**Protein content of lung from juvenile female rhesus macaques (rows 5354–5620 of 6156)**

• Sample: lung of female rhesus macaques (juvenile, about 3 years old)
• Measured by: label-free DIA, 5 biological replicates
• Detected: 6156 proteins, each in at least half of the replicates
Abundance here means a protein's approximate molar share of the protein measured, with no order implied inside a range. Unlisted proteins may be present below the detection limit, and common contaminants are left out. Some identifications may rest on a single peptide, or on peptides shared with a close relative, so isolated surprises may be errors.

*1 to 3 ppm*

| Gene or accession | Description |
| --- | --- |
| A0A1D5Q2V4 |  |
| A0A1D5Q5U3 |  |
| A0A1D5Q8Q4 |  |
| A0A1D5Q953 |  |
| A0A1D5QBR1 |  |
| A0A1D5QC82 |  |
| A0A1D5QD08 |  |
| A0A1D5QET6 |  |
| A0A1D5QFW4 |  |
| A0A1D5QGI8 |  |
| A0A1D5QHU1 |  |
| A0A1D5QIW4 |  |
| A0A1D5QK54 |  |
| A0A1D5QKQ0 |  |
| A0A1D5QLZ8 |  |
| A0A1D5QMH5 |  |
| A0A1D5QN59 |  |
| A0A1D5QNH0 |  |
| A0A1D5QNS7 |  |
| A0A1D5QTJ2 |  |
| A0A1D5R169 |  |
| A0A1D5R7Q3 |  |
| A0A1D5RBF7 |  |
| A0A1D5RDN9 |  |
| A0A1D5RHU2 |  |
| A0A1D5RKQ4 |  |
| ABCF3 | ATP binding cassette subfamily F member 3 |
| ACBD6 | Acyl-CoA-binding domain-containing protein 6 |
| ALDH1A3 | Aldehyde dehydrogenase 1 family member A3 |
| AMT | Aminomethyltransferase |
| ANKRD50 | Ankyrin repeat domain containing 50 |
| ANTXR1 | Anthrax toxin receptor 1 |
| ARB2A | ARB2 cotranscriptional regulator A |
| ARFGAP3 | ADP-ribosylation factor GTPase-activating protein 3 |
| ARFGEF3 | ARFGEF family member 3 |
| ARHGAP23 | Rho GTPase activating protein 23 |
| ARHGAP26 | Rho GTPase-activating protein 26 |
| ATP6AP2 | Renin receptor |
| BCR | BCR activator of RhoGEF and GTPase |
| BECN1 | Beclin-1 |
| BIRC6 | Dual E2 ubiquitin-conjugating enzyme/E3 ubiquitin-protein ligase BIRC6 |
| BRD1 | Bromodomain containing 1 |
| BTK | Mitochondrial import inner membrane translocase subunit |
| C4BPB | Complement component 4 binding protein beta |
| C8orf42 | Testis development-related protein |
| CBLB | E3 ubiquitin-protein ligase CBL |
| CCDC88B | Coiled-coil domain-containing protein 88B |
| CD2 | T-cell surface antigen CD2 |
| CD48 | CD48 antigen |
| CEP44 | Centrosomal protein of 44 kDa |
| CFP | Properdin |
| CHAMP1 | Chromosome alignment-maintaining phosphoprotein 1 |
| CLN3 | Battenin |
| CLN6 | CLN6 transmembrane ER protein |
| CLUH | Clustered mitochondria protein homolog |
| CNOT6 | poly(A)-specific ribonuclease |
| COLEC10 | Collectin subfamily member 10 |
| CPD | Carboxypeptidase D |
| CRADD | Death domain-containing protein CRADD |
| CUX1 | Protein CASP |
| CYP39A1 | Cytochrome P450 family 39 subfamily A member 1 |
| DCLK1 | Doublecortin like kinase 1 |
| DCTD | Deoxycytidylate deaminase |
| DGKH | Diacylglycerol kinase |
| DHX36 | ATP-dependent DNA/RNA helicase DHX36 |
| DIDO1 | Death-inducer obliterator 1 |
| DMAP1 | DNA methyltransferase 1-associated protein 1 |
| DNAAF10 | Dynein axonemal assembly factor 10 |
| DNAJB6 | DnaJ heat shock protein family (Hsp40) member B6 |
| DNAJC2 | DnaJ homolog subfamily C member 2 |
| DNAJC9 | DnaJ homolog subfamily C member 9 |
| EGK_00561 | EVA1 domain-containing protein |
| EGK_01260 | RFX-type winged-helix domain-containing protein |
| EGK_02586 | Signal-regulatory protein gamma |
| EGK_03188 | Selenoprotein O |
| EGK_04344 | Acetoacetyl-CoA synthetase |
| EGK_05213 | Latent-transforming growth factor beta-binding protein 1 |
| EGK_07592 | C-C motif chemokine 21 |
| EGK_07655 | p14-INK4b |
| EGK_11216 | Uncharacterized protein |
| EGK_11884 | Phosphatidylinositol 4,5-bisphosphate 3-kinase catalytic subunit alpha isoform |
| EGK_14438 | Phenylalanine--tRNA ligase, mitochondrial |
| EGK_15804 | Ankyrin repeat domain-containing protein 17 |
| EGK_16437 | RPTOR independent companion of MTOR complex 2 |
| EGK_16494 | Phospholipid phosphatase 1 |
| EGK_16541 | Neurolysin, mitochondrial |
| EGK_17648 | Unconventional myosin-IXa |
| EGK_18995 | Armadillo repeat-containing protein 1 |
| EGK_19801 | RUN and FYVE domain-containing protein 2 |
| EGK_20077 | Caspase 7 |
| EGK_21405 | Glutathione hydrolase 5 proenzyme |
| EHHADH | Peroxisomal bifunctional enzyme |
| ELF1 | E74 like ETS transcription factor 1 |
| F13B | Coagulation factor XIII B chain |
| F1D886 | Anti-quaternary epitope monoclonal antibody heavy chain |
| F1D887 | Anti-quaternary epitope monoclonal antibody heavy chain |
| F6Q8F4 |  |
| F6RBD0 |  |
| F6RJP2 |  |
| F6SE63 |  |
| F6VL96 |  |
| F6W271 |  |
| F6WJ86 |  |
| F6XF18 |  |
| F6Z7B1 |  |
| F7AGY0 |  |
| F7C956 |  |
| F7D855 |  |
| F7E1I7 |  |
| F7ED82 |  |
| F7F4J1 |  |
| F7GG15 |  |
| F7GHV7 |  |
| F7GST9 |  |
| F7GVL9 |  |
| F7GWJ4 |  |
| F7HP86 | Zinc finger and BTB domain-containing protein 20 |
| FAM83H | Family with sequence similarity 83 member H |
| FHIP1B | FHF complex subunit HOOK-interacting protein 1B |
| FLRT2 | Fibronectin leucine rich transmembrane protein 2 |
| FRY | FRY microtubule binding protein |
| G7MV96 |  |
| G7N8I5 |  |
| GATSL2 | Cytosolic arginine sensor for mTORC1 subunit 2 |
| GCHFR | GTP cyclohydrolase 1 feedback regulatory protein |
| GDAP1 | Ganglioside-induced differentiation-associated protein 1 |
| GNE | Bifunctional UDP-N-acetylglucosamine 2-epimerase/N-acetylmannosamine kinase |
| GNG11 | Guanine nucleotide-binding protein subunit gamma |
| GOLIM4 | Golgi integral membrane protein 4 |
| GPKOW | G-patch domain and KOW motifs-containing protein |
| GTF3C1 | Ral transcription factor IIIC subunit 1 |
| GZMA | Granzyme A |
| HDAC3 | Histone deacetylase 3 |
| HEG1 | Protein HEG homolog 1 |
| HIRA | Protein HIRA |
| HMOX1 | Heme oxygenase 1 |
| HYPK | Huntingtin interacting protein K |
| IMPDH1 | Inosine-5'-monophosphate dehydrogenase |
| INTS6 | Integrator complex subunit 6 |
| IRF2 | Interferon regulatory factor |
| IRF9 | Interferon regulatory factor 9 |
| ISCA1 | Iron-sulfur cluster assembly 1 homolog, mitochondrial |
| KDM3B | Lysine-specific demethylase |
| KEAP1 | Kelch-like ECH-associated protein 1 |
| KHNYN | KH and NYN domain containing |
| KIAA0408 | KIAA0408 |
| KIAA0754 | Uncharacterized protein KIAA0754 |
| KIF3A | Kinesin-like protein |
| KIFBP | KIF-binding protein |
| LOC100427967 | Galectin |
| LOC719262 | DNA polymerase |
| LOC720399 | 3-keto-steroid reductase/17-beta-hydroxysteroid dehydrogenase 7 |
| LPA | Apolipoprotein(a) |
| LRRK2 | Leucine-rich repeat serine/threonine-protein kinase 2 |
| LSG1 | Large subunit GTPase 1 homolog |
| LTB4R | Uncharacterized protein |
| LYSMD3 | LysM and putative peptidoglycan-binding domain-containing protein 3 |
| MAD1L1 | Mitotic arrest deficient 1 like 1 |
| MAPKAPK3 | non-specific serine/threonine protein kinase |
| MARS2 | Methionine--tRNA ligase, mitochondrial |
| MASP1 | Mannan-binding lectin serine protease 1 |
| ME3 | Malic enzyme |
| MED23 | Mediator of RNA polymerase II transcription subunit 23 |
| MED30 | Mediator of RNA polymerase II transcription subunit 30 |
| METTL13 | eEF1A lysine and N-terminal methyltransferase |
| MMP23 | Matrix metalloproteinase-23 |
| MPDZ | Multiple PDZ domain protein |
| MRFAP1 | MORF4 family-associated protein 1 |
| MRPL44 | Large ribosomal subunit protein mL44 |
| MRPL47 | Large ribosomal subunit protein uL29m |
| MRPS25 | Small ribosomal subunit protein mS25 |
| MRPS27 | Small ribosomal subunit protein mS27 |
| MRPS6 | Small ribosomal subunit protein bS6m |
| MRTO4 | Ribosome assembly factor mrt4 |
| NAA20 | N-alpha-acetyltransferase 20 |
| NADSYN1 | Glutamine-dependent NAD(+) synthetase |
| NBEAL1 | Neurobeachin like 1 |
| NEO1 | Neogenin |
| NHSL2 | NHS-like protein 2 |
| NOP10 | H/ACA ribonucleoprotein complex subunit 3 |
| NOVA2 | RNA-binding protein Nova-2 |
| NPHP3 | Nephrocystin-3 |
| NR2C2AP | Nuclear receptor 2C2-associated protein |
| NRBP2 | Nuclear receptor-binding protein 2 |
| NT5DC3 | 5'-nucleotidase domain containing 3 |
| NTMT1 | N-terminal Xaa-Pro-Lys N-methyltransferase 1 |
| ORMDL3 | ORMDL sphingolipid biosynthesis regulator 3 |
| OS9 | Endoplasmic reticulum lectin |
| OSBPL10 | Oxysterol-binding protein |
| PANK2 | pantothenate kinase |
| PCNT | Pericentrin |
| PDCD11 | Protein RRP5 homolog |
| PDK3 | Protein-serine/threonine kinase |
| PDZD8 | PDZ domain-containing protein 8 |
| PGAP1 | GPI inositol-deacylase |
| PHF1 | PHD finger protein 1 |
| PHLDA3 | Pleckstrin homology-like domain family A member 3 |
| PITPNM1 | Membrane-associated phosphatidylinositol transfer protein 1 isoform a |
| POLD2 | DNA polymerase delta subunit 2 |
| PREX2 | Phosphatidylinositol 3,4,5-trisphosphate-dependent Rac exchanger 2 protein |
| PRPF18 | Pre-mRNA-splicing factor 18 |
| PRPF39 | Pre-mRNA processing factor 39 |
| PTPN2 | Tyrosine-protein phosphatase non-receptor type |
| PTPRE | Receptor-type tyrosine-protein phosphatase |
| QPCT | Glutaminyl-peptide cyclotransferase |
| RAB20 | Ras-related protein Rab-20 |
| RAB25 | Ras-related protein Rab-25 |
| RAB30 | Ras-related protein Rab-30 |
| RBM27 | RNA-binding protein 27 |
| RFC3 | Replication factor C subunit 3 |
| RFX1 | Regulatory factor X1 |
| RGS14 | Regulator of G protein signaling 14 |
| RNF13 | E3 ubiquitin-protein ligase RNF13 |
| RNF214 | RING finger protein 214 |
| SAAL1 | Protein SAAL1 |
| SCFD2 | Sec1 family domain containing 2 |
| SERINC1 | Serine incorporator 1 |
| SH3GL2 | SH3 domain containing GRB2 like 2, endophilin A1 |
| SHANK3 | SH3 and multiple ankyrin repeat domains protein 3 |
| SIGLEC1 | Sialoadhesin |
| SIN3A | Paired amphipathic helix protein Sin3a |
| SIRT5 | NAD-dependent protein deacylase sirtuin-5, mitochondrial |
| SLC15A3 | Solute carrier family 15 member 3 |
| SLC15A4 | Solute carrier family 15 member 4 |
| SLC9A6 | Sodium/hydrogen exchanger |
| SMAD3 | Mothers against decapentaplegic homolog |
| SMG5 | Nonsense-mediated mRNA decay factor |
| SMYD5 | Protein-lysine N-trimethyltransferase SMYD5 |
| SSU72 | RNA polymerase II subunit A C-terminal domain phosphatase SSU72 |
| ST14 | matriptase |
| ST3GAL1 | CMP-N-acetylneuraminate-beta-galactosamide-alpha-2,3-sialyltransferase 1 |
| STARD5 | StAR related lipid transfer domain containing 5 |
| STARD8 | StAR related lipid transfer domain containing 8 |
| STK3 | Serine/threonine-protein kinase 3 |
| TAF4 | TATA-box binding protein associated factor 4 |
| TAPT1 | Transmembrane anterior posterior transformation 1 |
| TBC1D20 | TBC1 domain family member 20 |
| TCAF2 | TRPM8 channel associated factor 2 |
| TECPR1 | Tectonin beta-propeller repeat-containing protein 1 |
| TERF2 | Telomeric repeat-binding factor 2 |
| TEX10 | Testis-expressed protein 10 |
| TGFBRAP1 | Transforming growth factor beta receptor associated protein 1 |
| TMBIM6 | Bax inhibitor 1 |
| TOR4A | Torsin-4A |
| TRAF3IP3 | TRAF3 interacting protein 3 |
| TRAFD1 | TRAF-type zinc finger domain-containing protein 1 |
| TRIM26 | Tripartite motif-containing protein 26 |
| TRIM56 | E3 ubiquitin-protein ligase TRIM56 |
| TRIP11 | Thyroid receptor-interacting protein 11 |
| TTC28 | Tetratricopeptide repeat protein 28 |
| UBE2F | Ubiquitin conjugating enzyme E2 F (putative) |
| ULK3 | Serine/threonine-protein kinase ULK3 |
| USP6NL | USP6 N-terminal like |
| USP8 | Ubiquitin carboxyl-terminal hydrolase 8 |
| VEPH1 | Ventricular zone expressed PH domain containing 1 |
| VNN1 | Pantetheinase |
| VNN2 | Vanin 2 |
| VPRBP | DDB1- and CUL4-associated factor 1 |
| VPS41 | Vacuolar protein sorting-associated protein 41 homolog |
| WDR3 | WD repeat-containing protein 3 |
| WWC2 | Protein WWC2 |
| YPEL5 | Protein yippee-like |
| YY1 | YY1 transcription factor |
| ZC3H7A | Zinc finger CCCH-type containing 7A |
| ZER1 | Protein zer-1 homolog |
| ZMYND8 | Zinc finger MYND-type containing 8 |
| ZNF512B | Zinc finger protein 512B |